Geranylgeranyl diphosphate

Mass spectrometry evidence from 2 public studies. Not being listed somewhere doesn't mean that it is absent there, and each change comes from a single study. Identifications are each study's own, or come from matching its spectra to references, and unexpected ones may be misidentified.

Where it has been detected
• pluripotent stem cells (Homo sapiens): 1 study
• induced neurons (Homo sapiens): 1 study
• pancreatic cyst fluid (Homo sapiens): 1 study